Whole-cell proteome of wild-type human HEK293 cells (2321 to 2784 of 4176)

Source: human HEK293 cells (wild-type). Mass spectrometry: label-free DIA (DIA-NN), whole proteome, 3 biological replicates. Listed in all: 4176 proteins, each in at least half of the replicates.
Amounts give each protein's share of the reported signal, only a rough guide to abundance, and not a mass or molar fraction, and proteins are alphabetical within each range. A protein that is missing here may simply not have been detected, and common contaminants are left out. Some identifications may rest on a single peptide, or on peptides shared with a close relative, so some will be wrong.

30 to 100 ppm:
Gene name	Protein
AAGAB	Alpha- and gamma-adaptin-binding protein p34
ABCB10	ATP-binding cassette sub-family B member 10, mitochondrial
ABCC1	Multidrug resistance-associated protein 1
ACAA2	3-ketoacyl-CoA thiolase, mitochondrial
ACACA	Acetyl-CoA carboxylase 1
ACADSB	Short/branched chain specific acyl-CoA dehydrogenase, mitochondrial
ACADVL	Very long-chain specific acyl-CoA dehydrogenase, mitochondrial
ACAT2	Acetyl-CoA acetyltransferase, cytosolic
ACBD3	Golgi resident protein GCP60
ACO1	Cytoplasmic aconitate hydratase
ACSF2	Medium-chain acyl-CoA ligase ACSF2, mitochondrial
ACTA2	Actin, aortic smooth muscle
ACTMAP	Actin maturation protease
ACTR10	Actin-related protein 10
AGO1	Protein argonaute-1
AGPS	Alkyldihydroxyacetonephosphate synthase, peroxisomal
AGR2	Anterior gradient protein 2 homolog
AHCYL1	S-adenosylhomocysteine hydrolase-like protein 1
AJUBA	LIM domain-containing protein ajuba
AKAP13	A-kinase anchor protein 13
ALDH1B1	Aldehyde dehydrogenase X, mitochondrial
ALDH3A2	Aldehyde dehydrogenase family 3 member A2
ALDH6A1	Methylmalonate-semialdehyde/malonate-semialdehyde dehydrogenase [acylating], mitochondrial
ALKBH3	Alpha-ketoglutarate-dependent dioxygenase alkB homolog 3
ALKBH5	RNA demethylase ALKBH5
AMOTL2	Angiomotin-like protein 2
ANKLE2	Ankyrin repeat and LEM domain-containing protein 2
AQR	RNA helicase aquarius
ARHGEF18	Rho guanine nucleotide exchange factor 18
ARHGEF2	Rho guanine nucleotide exchange factor 2
ARL6IP6	ADP-ribosylation factor-like protein 6-interacting protein 6
ARPC2	Actin-related protein 2/3 complex subunit 2
ARPC3	Actin-related protein 2/3 complex subunit 3
ATAD2	ATPase family AAA domain-containing protein 2
ATG2A	Autophagy-related protein 2 homolog A
ATP13A1	Endoplasmic reticulum transmembrane helix translocase
ATP6V1A	V-type proton ATPase catalytic subunit A
BABAM2	BRISC and BRCA1-A complex member 2
BAK1	Bcl-2 homologous antagonist/killer
BAZ1B	Tyrosine-protein kinase BAZ1B
BBS7	BBSome complex member BBS7
BCAT1	Branched-chain-amino-acid aminotransferase, cytosolic
BCL7B	B-cell CLL/lymphoma 7 protein family member B
BCORL1	BCL-6 corepressor-like protein 1
BDH2	Dehydrogenase/reductase SDR family member 6
BIRC5	Baculoviral IAP repeat-containing protein 5
BLVRA	Biliverdin reductase A
BLVRB	Flavin reductase (NADPH)
BOD1L1	Biorientation of chromosomes in cell division protein 1-like 1
BRD1	Bromodomain-containing protein 1
BRD3	Bromodomain-containing protein 3
CABLES1	CDK5 and ABL1 enzyme substrate 1
CACNA2D1	Voltage-dependent calcium channel subunit alpha-2/delta-1
CAMK1	Calcium/calmodulin-dependent protein kinase type 1
CAPG	Macrophage-capping protein
CAPN2	Calpain-2 catalytic subunit
CARD11	Caspase recruitment domain-containing protein 11
CASKIN2	Caskin-2
CBX5	Chromobox protein homolog 5
CCAR1	Cell division cycle and apoptosis regulator protein 1
CCDC134	Coiled-coil domain-containing protein 134
CCNB2	G2/mitotic-specific cyclin-B2
CCNY	Cyclin-Y
CCS	Copper chaperone for superoxide dismutase
CDC42EP4	Cdc42 effector protein 4
CDCA7L	Cell division cycle-associated 7-like protein
CDK5	Cyclin-dependent kinase 5
CDK9	Cyclin-dependent kinase 9
CDV3	Protein CDV3 homolog
CFAP97	Cilia- and flagella-associated protein 97
CHCHD3	MICOS complex subunit MIC19
CHCHD6	MICOS complex subunit MIC25
CIAO3	Cytosolic iron-sulfur assembly component 3
CIP2A	Protein CIP2A
CLPP	ATP-dependent Clp protease proteolytic subunit, mitochondrial
CLU	Clusterin
CMBL	Carboxymethylenebutenolidase homolog
CNBP	CCHC-type zinc finger nucleic acid binding protein
CNPY3	Protein canopy homolog 3
COASY	Bifunctional coenzyme A synthase
COL4A2	Collagen alpha-2(IV) chain
COPS3	COP9 signalosome complex subunit 3
COPS7B	COP9 signalosome complex subunit 7b
COPZ1	Coatomer subunit zeta-1
CPNE3	Copine-3
CRIPT	Cysteine-rich PDZ-binding protein
CSTF3	Cleavage stimulation factor subunit 3
CTCF	Transcriptional repressor CTCF
CTSC	Dipeptidyl peptidase 1
CUX1	Homeobox protein cut-like 1
CXorf38	Uncharacterized protein CXorf38
CXXC1	CXXC-type zinc finger protein 1
CYFIP2	Cytoplasmic FMR1-interacting protein 2
DAB2IP	Disabled homolog 2-interacting protein
DACH1	Dachshund homolog 1
DARS2	Aspartate--tRNA ligase, mitochondrial
DCTN4	Dynactin subunit 4
DDX10	Probable ATP-dependent RNA helicase DDX10
DDX24	ATP-dependent RNA helicase DDX24
DHX33	ATP-dependent RNA helicase DHX33
DKC1	H/ACA ribonucleoprotein complex subunit DKC1
DNAAF5	Dynein axonemal assembly factor 5
DNAJB12	DnaJ homolog subfamily B member 12
DNAJC12	DnaJ homolog subfamily C member 12
DNAJC3	DnaJ homolog subfamily C member 3
DNAJC8	DnaJ homolog subfamily C member 8
DNPEP	Aspartyl aminopeptidase
DOCK1	Dedicator of cytokinesis protein 1
DRG2	Developmentally-regulated GTP-binding protein 2
DTD1	D-aminoacyl-tRNA deacylase 1
DTNBP1	Dysbindin
EDC3	Enhancer of mRNA-decapping protein 3
EFHD1	EF-hand domain-containing protein D1
EHMT2	Histone-lysine N-methyltransferase EHMT2
EIF1AX	Eukaryotic translation initiation factor 1A, X-chromosomal
EIF3H	Eukaryotic translation initiation factor 3 subunit H
EIF3J	Eukaryotic translation initiation factor 3 subunit J
ELAC2	Zinc phosphodiesterase ELAC protein 2
ELOB	Elongin-B
ELP3	Elongator complex protein 3
EMC10	ER membrane protein complex subunit 10
EMG1	Ribosomal RNA small subunit methyltransferase NEP1
ENAH	Protein enabled homolog
ENDOG	Endonuclease G, mitochondrial
EPS15	Epidermal growth factor receptor substrate 15
ESRP2	Epithelial splicing regulatory protein 2
ESS2	Splicing factor ESS-2 homolog
EXO1	Exonuclease 1
EXOSC4	Exosome complex component RRP41
FAM120C	Constitutive coactivator of PPAR-gamma-like protein 2
FARSA	Phenylalanine--tRNA ligase alpha subunit
FDPS	Farnesyl pyrophosphate synthase
FIGNL1	Fidgetin-like protein 1
FKBPL	FK506-binding protein-like
FLOT1	Flotillin-1
FN3K	Fructosamine-3-kinase
FUNDC2	FUN14 domain-containing protein 2
FXR1	RNA-binding protein FXR1
GBE1	1,4-alpha-glucan-branching enzyme
GBF1	Golgi-specific brefeldin A-resistance guanine nucleotide exchange factor 1
GCC1	GRIP and coiled-coil domain-containing protein 1
GEMIN5	Gem-associated protein 5
GEMIN6	Gem-associated protein 6
GFPT1	Glutamine--fructose-6-phosphate aminotransferase [isomerizing] 1
GGPS1	Geranylgeranyl pyrophosphate synthase
GLCCI1	Glucocorticoid-induced transcript 1 protein
GLDC	Glycine dehydrogenase (decarboxylating), mitochondrial
GLIPR2	Golgi-associated plant pathogenesis-related protein 1
GLMN	Glomulin
GMEB2	Glucocorticoid modulatory element-binding protein 2
GMPR2	GMP reductase 2
GNA11	Guanine nucleotide-binding protein subunit alpha-11
GNL2	Nucleolar GTP-binding protein 2
GPKOW	G-patch domain and KOW motifs-containing protein
GPX8	Probable glutathione peroxidase 8
GRHPR	Glyoxylate reductase/hydroxypyruvate reductase
GRIPAP1	GRIP1-associated protein 1
GSE1	Genetic suppressor element 1
GSTM3	Glutathione S-transferase Mu 3
GTF3C2	General transcription factor 3C polypeptide 2
H1-10	Histone H1.10
HIBADH	3-hydroxyisobutyrate dehydrogenase, mitochondrial
HINT3	Adenosine 5'-monophosphoramidase HINT3
HIP1R	Huntingtin-interacting protein 1-related protein
HM13	Signal peptide peptidase
HMOX1	Heme oxygenase 1
HOOK1	Protein Hook homolog 1
HPCAL1	Hippocalcin-like protein 1
HS1BP3	HCLS1-binding protein 3
HSPA4	Heat shock 70 kDa protein 4
ID1	DNA-binding protein inhibitor ID-1
IDH2	Isocitrate dehydrogenase [NADP], mitochondrial
IFRD2	Interferon-related developmental regulator 2
INO80C	INO80 complex subunit C
INTS1	Integrator complex subunit 1
INTS11	Integrator complex subunit 11
INTS13	Integrator complex subunit 13
IQGAP3	Ras GTPase-activating-like protein IQGAP3
IRAK1	Interleukin-1 receptor-associated kinase 1
IRF2BPL	Probable E3 ubiquitin-protein ligase IRF2BPL
IRS2	Insulin receptor substrate 2
IWS1	Protein IWS1 homolog
JCAD	Junctional cadherin 5-associated protein
JMY	Junction-mediating and -regulatory protein
KDM4B	Lysine-specific demethylase 4B
KDM5C	Lysine-specific demethylase 5C
KIF15	Kinesin-like protein KIF15
KIF1B	Kinesin-like protein KIF1B
KIF22	Kinesin-like protein KIF22
KIF2C	Kinesin-like protein KIF2C
KIF3A	Kinesin-like protein KIF3A
KIF3C	Kinesin-like protein KIF3C
KIF7	Kinesin-like protein KIF7
KPNA1	Importin subunit alpha-5
KPNA5	Importin subunit alpha-6
L1RE1	LINE-1 retrotransposable element ORF1 protein
L3MBTL2	Lethal(3)malignant brain tumor-like protein 2
LARP4B	La-related protein 4B
LARS2	Leucine--tRNA ligase, mitochondrial
LAS1L	Ribosomal biogenesis protein LAS1L
LGMN	Legumain
LIN28B	Protein lin-28 homolog B
LPP	Lipoma-preferred partner
LRCH1	Leucine-rich repeat and calponin homology domain-containing protein 1
LRP1	Prolow-density lipoprotein receptor-related protein 1
M6PR	Cation-dependent mannose-6-phosphate receptor
MALT1	Mucosa-associated lymphoid tissue lymphoma translocation protein 1
MAP7D3	MAP7 domain-containing protein 3
MAPK7	Mitogen-activated protein kinase 7
MAPRE2	Microtubule-associated protein RP/EB family member 2
MARCKSL1	MARCKS-related protein
MASTL	Serine/threonine-protein kinase greatwall
MAVS	Mitochondrial antiviral-signaling protein
MBD3	Methyl-CpG-binding domain protein 3
MBOAT7	Membrane-bound acylglycerophosphatidylinositol O-acyltransferase MBOAT7
MCAT	Malonyl-CoA-acyl carrier protein transacylase, mitochondrial
MCCC1	Methylcrotonoyl-CoA carboxylase subunit alpha, mitochondrial
MDN1	Midasin
ME2	NAD-dependent malic enzyme, mitochondrial
MEA1	Male-enhanced antigen 1
MEAK7	MTOR-associated protein MEAK7
MED12L	Mediator of RNA polymerase II transcription subunit 12-like protein
MED29	Mediator of RNA polymerase II transcription subunit 29
MIPEP	Mitochondrial intermediate peptidase
MIX23	Protein MIX23
MLLT1	Protein ENL
MMAB	Corrinoid adenosyltransferase MMAB
MMTAG2	Multiple myeloma tumor-associated protein 2
MPP2	MAGUK p55 subfamily member 2
MPST	3-mercaptopyruvate sulfurtransferase
MRPL18	Large ribosomal subunit protein uL18m
MRPL22	Large ribosomal subunit protein uL22m
MRPL54	Large ribosomal subunit protein mL54
MRPS18B	Small ribosomal subunit protein mS40
MRPS22	Small ribosomal subunit protein mS22
MRPS31	Small ribosomal subunit protein mS31
MRPS5	Small ribosomal subunit protein uS5m
MTR	Methionine synthase
MYCBP2	E3 ubiquitin-protein ligase MYCBP2
MYO5A	Unconventional myosin-Va
MYO9B	Unconventional myosin-IXb
NAA40	N-alpha-acetyltransferase 40
NADK2	NAD kinase 2, mitochondrial
NAPG	Gamma-soluble NSF attachment protein
NCBP3	Nuclear cap-binding protein subunit 3
NCKAP5L	Nck-associated protein 5-like
NCLN	BOS complex subunit NCLN
NDUFA10	NADH dehydrogenase [ubiquinone] 1 alpha subcomplex subunit 10, mitochondrial
NDUFA7	NADH dehydrogenase [ubiquinone] 1 alpha subcomplex subunit 7
NDUFB3	NADH dehydrogenase [ubiquinone] 1 beta subcomplex subunit 3
NDUFB6	NADH dehydrogenase [ubiquinone] 1 beta subcomplex subunit 6
NDUFB7	NADH dehydrogenase [ubiquinone] 1 beta subcomplex subunit 7
NDUFS7	NADH dehydrogenase [ubiquinone] iron-sulfur protein 7, mitochondrial
NDUFV1	NADH dehydrogenase [ubiquinone] flavoprotein 1, mitochondrial
NDUFV3	NADH dehydrogenase [ubiquinone] flavoprotein 3, mitochondrial
NEDD4L	E3 ubiquitin-protein ligase NEDD4-like
NELFA	Negative elongation factor A
NELFE	Negative elongation factor E
NENF	Neudesin
NFKB2	Nuclear factor NF-kappa-B p100 subunit
NHSL1	NHS-like protein 1
NIPBL	Nipped-B-like protein
NIPSNAP1	Protein NipSnap homolog 1
NIPSNAP3A	Protein NipSnap homolog 3A
NIT2	Omega-amidase NIT2
NMT1	Glycylpeptide N-tetradecanoyltransferase 1
NOL10	Nucleolar protein 10
NOL4L	Nucleolar protein 4-like
NOP53	Ribosome biogenesis protein NOP53
NRDC	Nardilysin
NRF1	Nuclear respiratory factor 1
NSD3	Histone-lysine N-methyltransferase NSD3
NUBP1	Cytosolic Fe-S cluster assembly factor NUBP1
NUDT16L1	Tudor-interacting repair regulator protein
NUMBL	Numb-like protein
NUP43	Nucleoporin Nup43
NUSAP1	Nucleolar and spindle-associated protein 1
NXF1	Nuclear RNA export factor 1
OAT	Ornithine aminotransferase, mitochondrial
OBSL1	Obscurin-like protein 1
OSBPL9	Oxysterol-binding protein-related protein 9
OSTC	Oligosaccharyltransferase complex subunit OSTC
PABPC3	Polyadenylate-binding protein 3
PALS2	Protein PALS2
PAPSS2	Bifunctional 3'-phosphoadenosine 5'-phosphosulfate synthase 2
PARD6G	Partitioning defective 6 homolog gamma
PARP14	Protein mono-ADP-ribosyltransferase PARP14
PATJ	InaD-like protein
PBXIP1	Pre-B-cell leukemia transcription factor-interacting protein 1
PCLAF	PCNA-associated factor
PDCD6	Programmed cell death protein 6
PDS5B	Sister chromatid cohesion protein PDS5 homolog B
PDXDC1	Pyridoxal-dependent decarboxylase domain-containing protein 1
PELP1	Proline-, glutamic acid- and leucine-rich protein 1
PEX10	Peroxisome biogenesis factor 10
PEX19	Peroxisomal biogenesis factor 19
PHIP	PH-interacting protein
PHLDB1	Pleckstrin homology-like domain family B member 1
PIK3R2	Phosphatidylinositol 3-kinase regulatory subunit beta
PIP4P1	Type 1 phosphatidylinositol 4,5-bisphosphate 4-phosphatase
PLEKHG3	Pleckstrin homology domain-containing family G member 3
PMS2	Mismatch repair endonuclease PMS2
POGZ	Pogo transposable element with ZNF domain
POLD2	DNA polymerase delta subunit 2
POLR1E	DNA-directed RNA polymerase I subunit RPA49
POP4	Ribonuclease P protein subunit p29
POR	NADPH--cytochrome P450 reductase
POU2F1	POU domain, class 2, transcription factor 1
PPIAL4G	Peptidyl-prolyl cis-trans isomerase A-like 4G
PPM1F	Protein phosphatase 1F
PPP2R5C	Serine/threonine-protein phosphatase 2A 56 kDa regulatory subunit gamma isoform
PPP4C	Serine/threonine-protein phosphatase 4 catalytic subunit
PREP	Prolyl endopeptidase
PRMT3	Protein arginine N-methyltransferase 3
PRP4K	Serine/threonine-protein kinase PRP4 homolog
PRR36	Proline-rich protein 36
PSMB2	Proteasome subunit beta type-2
PSMD10	26S proteasome non-ATPase regulatory subunit 10
PSMD14	26S proteasome non-ATPase regulatory subunit 14
PSMD6	26S proteasome non-ATPase regulatory subunit 6
PTGES	Prostaglandin E synthase
PTGFRN	Prostaglandin F2 receptor negative regulator
PTPRF	Receptor-type tyrosine-protein phosphatase F
Q6ZSR9	Uncharacterized protein FLJ45252
QDPR	Dihydropteridine reductase
QSER1	Glutamine and serine-rich protein 1
RAB11FIP1	Rab11 family-interacting protein 1
RAB1B	Ras-related protein Rab-1B
RAB34	Ras-related protein Rab-34, isoform NARR
RABGGTA	Geranylgeranyl transferase type-2 subunit alpha
RAD18	E3 ubiquitin-protein ligase RAD18
RAD51C	DNA repair protein RAD51 homolog 3
RAI14	Ankycorbin
RALGAPA1	Ral GTPase-activating protein subunit alpha-1
RANBP10	Ran-binding protein 10
RAP1B	Ras-related protein Rap-1b
RAP1GDS1	Rap1 GTPase-GDP dissociation stimulator 1
RBIS	Ribosomal biogenesis factor
RBM15	RNA-binding protein 15
RECQL5	ATP-dependent DNA helicase Q5
REX1BD	Required for excision 1-B domain-containing protein
REXO4	RNA exonuclease 4
RGS10	Regulator of G-protein signaling 10
RHOG	Rho-related GTP-binding protein RhoG
RIDA	2-iminobutanoate/2-iminopropanoate deaminase
RLIM	E3 ubiquitin-protein ligase RLIM
RNF138	E3 ubiquitin-protein ligase RNF138
RNF167	E3 ubiquitin-protein ligase RNF167
RNF25	E3 ubiquitin-protein ligase RNF25
RNF34	E3 ubiquitin-protein ligase RNF34
RO60	RNA-binding protein RO60
RPA3	Replication protein A 14 kDa subunit
RPIA	Ribose-5-phosphate isomerase
RRP15	RRP15-like protein
RUSC1	AP-4 complex accessory subunit RUSC1
S100A13	Protein S100-A13
SAE1	SUMO-activating enzyme subunit 1
SAR1A	Small COPII coat GTPase SAR1A
SASS6	Spindle assembly abnormal protein 6 homolog
SBF1	Myotubularin-related protein 5
SCAPER	S phase cyclin A-associated protein in the endoplasmic reticulum
SCARB1	Scavenger receptor class B member 1
SDF2L1	Stromal cell-derived factor 2-like protein 1
SETD7	Histone-lysine N-methyltransferase SETD7
SF3B5	Splicing factor 3B subunit 5
SFXN3	Sideroflexin-3
SGSH	N-sulphoglucosamine sulphohydrolase
SHPK	Sedoheptulokinase
SIPA1	Signal-induced proliferation-associated protein 1
SIRT1	NAD-dependent protein deacetylase sirtuin-1
SLC7A5	Large neutral amino acids transporter small subunit 1
SMAP2	Stromal membrane-associated protein 2
SMU1	WD40 repeat-containing protein SMU1
SNRPE	Small nuclear ribonucleoprotein E
SNX12	Sorting nexin-12
SNX15	Sorting nexin-15
SP2	Transcription factor Sp2
SPIN1	Spindlin-1
SRA1	Steroid receptor RNA activator 1
SRPRA	Signal recognition particle receptor subunit alpha
SSU72	RNA polymerase II subunit A C-terminal domain phosphatase SSU72
STAM	Signal transducing adapter molecule 1
STAMBP	STAM-binding protein
STEAP3	Metalloreductase STEAP3
STEEP1	STING ER exit protein
STIM2	Stromal interaction molecule 2
STK26	Serine/threonine-protein kinase 26
STRBP	Spermatid perinuclear RNA-binding protein
SUCLG2	Succinate--CoA ligase [GDP-forming] subunit beta, mitochondrial
SUPT16H	FACT complex subunit SPT16
SUPV3L1	ATP-dependent RNA helicase SUPV3L1, mitochondrial
SVIP	Small VCP/p97-interacting protein
SYNRG	Synergin gamma
TACC3	Transforming acidic coiled-coil-containing protein 3
TAF12	Transcription initiation factor TFIID subunit 12
TAF4	Transcription initiation factor TFIID subunit 4
TAF7	Transcription initiation factor TFIID subunit 7
TAF9	Transcription initiation factor TFIID subunit 9
TARDBP	TAR DNA-binding protein 43
TCF12	Transcription factor 12
TECR	Very-long-chain enoyl-CoA reductase
TENT4B	Terminal nucleotidyltransferase 4B
TEX10	Testis-expressed protein 10
THOC2	THO complex subunit 2
THOC3	THO complex subunit 3
THOC5	THO complex subunit 5
TIMM29	Mitochondrial import inner membrane translocase subunit Tim29
TIPIN	TIMELESS-interacting protein
TMEM126B	Complex I assembly factor TMEM126B, mitochondrial
TMEM209	Transmembrane protein 209
TNRC6A	Trinucleotide repeat-containing gene 6A protein
TNS3	Tensin-3
TOM1	Target of Myb1 membrane trafficking protein
TOMM40	Mitochondrial import receptor subunit TOM40 homolog
TP53BP2	Apoptosis-stimulating of p53 protein 2
TP53RK	EKC/KEOPS complex subunit TP53RK
TP73	Tumor protein p73
TRA2B	Transformer-2 protein homolog beta
TRAF2	TNF receptor-associated factor 2
TRIM56	E3 ubiquitin-protein ligase TRIM56
TRIM65	E3 ubiquitin-protein ligase TRIM65
TRIO	Triple functional domain protein
TRIP10	Cdc42-interacting protein 4
TRMT112	Multifunctional methyltransferase subunit TRM112-like protein
TRMT6	tRNA (adenine(58)-N(1))-methyltransferase non-catalytic subunit TRM6
TSFM	Elongation factor Ts, mitochondrial
TSPAN13	Tetraspanin-13
TSR2	Pre-rRNA-processing protein TSR2 homolog
TSR3	18S rRNA aminocarboxypropyltransferase
TTC5	Tetratricopeptide repeat protein 5
TWF2	Twinfilin-2
UAP1L1	UDP-N-acetylhexosamine pyrophosphorylase-like protein 1
UBAP2	Ubiquitin-associated protein 2
UBN2	Ubinuclein-2
UBXN4	UBX domain-containing protein 4
UNC119B	Protein unc-119 homolog B
UPF2	Regulator of nonsense transcripts 2
UQCRH	Cytochrome b-c1 complex subunit 6, mitochondrial
URB1	Nucleolar pre-ribosomal-associated protein 1
USF1	Upstream stimulatory factor 1
USP19	Ubiquitin carboxyl-terminal hydrolase 19
USP4	Ubiquitin carboxyl-terminal hydrolase 4
USP48	Ubiquitin carboxyl-terminal hydrolase 48
UTP20	Small subunit processome component 20 homolog
VAMP2	Vesicle-associated membrane protein 2
VPS11	Vacuolar protein sorting-associated protein 11 homolog
VPS33B	Vacuolar protein sorting-associated protein 33B
VTI1B	Vesicle transport through interaction with t-SNAREs homolog 1B
XRN1	5'-3' exoribonuclease 1
YAE1	Protein YAE1 homolog
YBX3	Y-box-binding protein 3
YY2	Transcription factor YY2
ZC3H15	Zinc finger CCCH domain-containing protein 15
ZC3H4	Zinc finger CCCH domain-containing protein 4
ZC3H7A	Zinc finger CCCH domain-containing protein 7A
ZC4H2	Zinc finger C4H2 domain-containing protein
ZCCHC8	Zinc finger CCHC domain-containing protein 8
ZFAND5	AN1-type zinc finger protein 5
ZFC3H1	Zinc finger C3H1 domain-containing protein
ZNF280D	Zinc finger protein 280D
ZNF318	Zinc finger protein 318
ZNF346	Zinc finger protein 346
ZNF384	Zinc finger protein 384
ZP3	Zona pellucida sperm-binding protein 3